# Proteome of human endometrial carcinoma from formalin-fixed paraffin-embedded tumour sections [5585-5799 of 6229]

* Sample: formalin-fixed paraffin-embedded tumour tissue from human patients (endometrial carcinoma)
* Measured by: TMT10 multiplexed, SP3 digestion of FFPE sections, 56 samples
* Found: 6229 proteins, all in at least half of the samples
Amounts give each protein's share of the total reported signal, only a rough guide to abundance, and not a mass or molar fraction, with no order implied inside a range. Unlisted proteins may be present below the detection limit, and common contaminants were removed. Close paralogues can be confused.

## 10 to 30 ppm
gene,protein
AGO3,Protein argonaute-3
AKAP11,A-kinase anchor protein 11
ANAPC7,Anaphase-promoting complex subunit 7
ANKK1,Ankyrin repeat and protein kinase domain-containing protein 1
APBA1,Amyloid-beta A4 precursor protein-binding family A member 1
ARHGAP30,Rho GTPase-activating protein 30
ARHGEF10L,Rho guanine nucleotide exchange factor 10-like protein
ARMH3,Armadillo-like helical domain-containing protein 3
BICC1,Protein bicaudal C homolog 1
BTN3A1,Butyrophilin subfamily 3 member A1
CCDC134,Coiled-coil domain-containing protein 134
CCDC59,Thyroid transcription factor 1-associated protein 26
CCDC71L,Coiled-coil domain-containing protein 71L
CCZ1B,Vacuolar fusion protein CCZ1 homolog B
CELSR2,Cadherin EGF LAG seven-pass G-type receptor 2
CFHR3,Complement factor H-related protein 3
CLGN,Calmegin
CRIPT,Cysteine-rich PDZ-binding protein
DAAM1,Disheveled-associated activator of morphogenesis 1
DCTN6,Dynactin subunit 6
DENND2A,DENN domain-containing protein 2A
DHX58,ATP-dependent RNA helicase DHX58
DOK3,Docking protein 3
DPCD,Protein DPCD
EFNB2,Ephrin-B2
EMC6,ER membrane protein complex subunit 6
EPN2,Epsin-2
ERCC1,DNA excision repair protein ERCC-1
FADD,FAS-associated death domain protein
FAM118B,Protein FAM118B
FBXL20,F-box/LRR-repeat protein 20
FBXO3,F-box only protein 3
FKRP,Ribitol 5-phosphate transferase FKRP
FUT11,GDP-fucose protein O-fucosyltransferase 4
GABARAPL2,Gamma-aminobutyric acid receptor-associated protein-like 2
GASK1B,Golgi-associated kinase 1B
GFM2,"Ribosome-releasing factor 2, mitochondrial"
GNPTG,N-acetylglucosamine-1-phosphotransferase subunit gamma
GRB10,Growth factor receptor-bound protein 10
GRK6,G protein-coupled receptor kinase 6
HBG1,Hemoglobin subunit gamma-1
HLA-F,"HLA class I histocompatibility antigen, alpha chain F"
HOXB6,Homeobox protein Hox-B6
ICE2,Little elongation complex subunit 2
IFT80,Intraflagellar transport protein 80 homolog
INO80B,INO80 complex subunit B
KDSR,3-ketodihydrosphingosine reductase
L3HYPDH,Trans-3-hydroxy-L-proline dehydratase
LRMDA,Leucine-rich melanocyte differentiation-associated protein
MCEE,"Methylmalonyl-CoA epimerase, mitochondrial"
ME3,"NADP-dependent malic enzyme, mitochondrial"
MEN1,Menin
MTMR14,"Phosphatidylinositol-3,5-bisphosphate 3-phosphatase MTMR14"
NACA4P,Putative nascent polypeptide-associated complex subunit alpha-like protein
NEMP1,Nuclear envelope integral membrane protein 1
NEU1,Sialidase-1
NUDT16L1,Tudor-interacting repair regulator protein
P4HTM,Transmembrane prolyl 4-hydroxylase
PANK2,"Pantothenate kinase 2, mitochondrial"
PARD6G,Partitioning defective 6 homolog gamma
PDCL,Phosducin-like protein
PDE4DIP,Myomegalin
PDZD11,PDZ domain-containing protein 11
POLR3D,DNA-directed RNA polymerase III subunit RPC4
PRKCH,Protein kinase C eta type
PRKD1,Serine/threonine-protein kinase D1
PRMT2,Protein arginine N-methyltransferase 2
PRUNE1,Exopolyphosphatase PRUNE1
PTPN7,Tyrosine-protein phosphatase non-receptor type 7
RBM19,Probable RNA-binding protein 19
RBPJ,Recombining binding protein suppressor of hairless
RDH10,Retinol dehydrogenase 10
RETN,Resistin
RNF126,E3 ubiquitin-protein ligase RNF126
RTN4IP1,"NAD(P)H oxidoreductase RTN4IP1, mitochondrial"
SARDH,"Sarcosine dehydrogenase, mitochondrial"
SENP1,Sentrin-specific protease 1
SERPINA4,Kallistatin
SH3PXD2A,SH3 and PX domain-containing protein 2A
SLC12A4,Solute carrier family 12 member 4
SLC27A3,Long-chain fatty acid transport protein 3
SMPD2,Sphingomyelin phosphodiesterase 2
SNTA1,Alpha-1-syntrophin
SNUPN,Snurportin-1
SNX29,Sorting nexin-29
SP140L,Nuclear body protein SP140-like protein
STX16,Syntaxin-16
SYNE3,Nesprin-3
SYPL1,Synaptophysin-like protein 1
TAF12,Transcription initiation factor TFIID subunit 12
TAF7,Transcription initiation factor TFIID subunit 7
TCEA3,Transcription elongation factor A protein 3
TFPT,TCF3 fusion partner
TGFBRAP1,Transforming growth factor-beta receptor-associated protein 1
TIMP1,Metalloproteinase inhibitor 1
TMEM26,Transmembrane protein 26
TNIP2,TNFAIP3-interacting protein 2
TOR4A,Torsin-4A
TPPP,Tubulin polymerization-promoting protein
TRAPPC10,Trafficking protein particle complex subunit 10
TSPYL5,Testis-specific Y-encoded-like protein 5
TTC21B,Tetratricopeptide repeat protein 21B
TYMS,Thymidylate synthase
UPF3A,Regulator of nonsense transcripts 3A
URB1,Nucleolar pre-ribosomal-associated protein 1
UROD,Uroporphyrinogen decarboxylase
VEZT,Vezatin
ZDHHC8,Palmitoyltransferase ZDHHC8
ZFP36L2,mRNA decay activator protein ZFP36L2

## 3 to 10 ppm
gene,protein
ABCB6,ATP-binding cassette sub-family B member 6
AMOTL1,Angiomotin-like protein 1
ARHGAP6,Rho GTPase-activating protein 6
ARNT,Aryl hydrocarbon receptor nuclear translocator
ATAT1,Alpha-tubulin N-acetyltransferase 1
ATP6AP1,V-type proton ATPase subunit S1
BID,BH3-interacting domain death agonist
CAMKK1,Calcium/calmodulin-dependent protein kinase kinase 1
CCPG1,Cell cycle progression protein 1
CDC123,Translation initiation factor eIF2 assembly protein
CDKN2A,Cyclin-dependent kinase inhibitor 2A
CLMP,CXADR-like membrane protein
CLPTM1L,Lipid scramblase CLPTM1L
CRYM,Ketimine reductase mu-crystallin
CUSTOS,Protein CUSTOS
DCAF5,DDB1- and CUL4-associated factor 5
DHODH,"Dihydroorotate dehydrogenase (quinone), mitochondrial"
DNAAF2,Protein kintoun
DOK2,Docking protein 2
EIF1AD,Probable RNA-binding protein EIF1AD
EIF2AK4,eIF-2-alpha kinase GCN2
ELF2,ETS-related transcription factor Elf-2
EVA1B,Protein eva-1 homolog B
EXD2,Exonuclease 3'-5' domain-containing protein 2
FAM185A,Protein FAM185A
FOXO1,Forkhead box protein O1
GATC,"Glutamyl-tRNA(Gln) amidotransferase subunit C, mitochondrial"
GEMIN2,Gem-associated protein 2
GNAI1,Guanine nucleotide-binding protein G(i) subunit alpha-1
GPR180,Integral membrane protein GPR180
GRB7,Growth factor receptor-bound protein 7
GSTA1,Glutathione S-transferase A1
GSTT2,Glutathione S-transferase theta-2
HDDC2,5'-deoxynucleotidase HDDC2
INA,Alpha-internexin
IQGAP3,Ras GTPase-activating-like protein IQGAP3
IRAK1,Interleukin-1 receptor-associated kinase 1
ITGA4,Integrin alpha-4
ITGA9,Integrin alpha-9
ITGAL,Integrin alpha-L
KAT2A,Histone acetyltransferase KAT2A
KIDINS220,Kinase D-interacting substrate of 220 kDa
KSR1,Kinase suppressor of Ras 1
LDHD,"Probable D-lactate dehydrogenase, mitochondrial"
LYRM4,LYR motif-containing protein 4
MAK,Serine/threonine-protein kinase MAK
MED20,Mediator of RNA polymerase II transcription subunit 20
MKLN1,Muskelin
MPP1,55 kDa erythrocyte membrane protein
MSRB2,"Methionine-R-sulfoxide reductase B2, mitochondrial"
MST1L,Putative macrophage stimulating 1-like protein
MUC19,Mucin-19
NRIP2,Nuclear receptor-interacting protein 2
NUMBL,Numb-like protein
OMA1,"Metalloendopeptidase OMA1, mitochondrial"
OTULIN,Ubiquitin thioesterase otulin
PALD1,Paladin
PHF1,PHD finger protein 1
PIAS3,E3 SUMO-protein ligase PIAS3
PIKFYVE,1-phosphatidylinositol 3-phosphate 5-kinase
PLA2G2A,"Phospholipase A2, membrane associated"
PLCB2,"1-phosphatidylinositol 4,5-bisphosphate phosphodiesterase beta-2"
PLEKHS1,Pleckstrin homology domain-containing family S member 1
POLR2H,"DNA-directed RNA polymerases I, II, and III subunit RPABC3"
PPIC,Peptidyl-prolyl cis-trans isomerase C
PPP1CC,Serine/threonine-protein phosphatase PP1-gamma catalytic subunit
PPP1R11,E3 ubiquitin-protein ligase PPP1R11
PPP4C,Serine/threonine-protein phosphatase 4 catalytic subunit
PPTC7,Protein phosphatase PTC7 homolog
PTGS2,Prostaglandin G/H synthase 2
PTPMT1,Phosphatidylglycerophosphatase and protein-tyrosine phosphatase 1
PTPN2,Tyrosine-protein phosphatase non-receptor type 2
PTPN9,Tyrosine-protein phosphatase non-receptor type 9
QSOX2,Sulfhydryl oxidase 2
RANBP6,Ran-binding protein 6
RANBP9,Ran-binding protein 9
RB1CC1,RB1-inducible coiled-coil protein 1
RBFOX2,RNA binding protein fox-1 homolog 2
RBL2,Retinoblastoma-like protein 2
RBSN,Rabenosyn-5
RPP40,Ribonuclease P protein subunit p40
RSRC1,Serine/Arginine-related protein 53
SAMD4B,Protein Smaug homolog 2
SCD5,Stearoyl-CoA desaturase 5
SCLT1,Sodium channel and clathrin linker 1
SERINC1,Serine incorporator 1
SERPINA7,Thyroxine-binding globulin
SESTD1,SEC14 domain and spectrin repeat-containing protein 1
SLC25A35,Solute carrier family 25 member 35
STBD1,Starch-binding domain-containing protein 1
SZT2,KICSTOR complex protein SZT2
TCF7L2,Transcription factor 7-like 2
TIMM10B,Mitochondrial import inner membrane translocase subunit Tim10 B
TK1,"Thymidine kinase, cytosolic"
TM9SF1,Transmembrane 9 superfamily member 1
TRAF3,TNF receptor-associated factor 3
TRAPPC5,Trafficking protein particle complex subunit 5
UBAC1,Ubiquitin-associated domain-containing protein 1
UBN2,Ubinuclein-2
UBR3,E3 ubiquitin-protein ligase UBR3
UEVLD,Ubiquitin-conjugating enzyme E2 variant 3
USP34,Ubiquitin carboxyl-terminal hydrolase 34
XDH,Xanthine dehydrogenase/oxidase
XPOT,Exportin-T
ZNF703,Zinc finger protein 703
ZWINT,Outer kinetochore KNL1 complex subunit ZWINT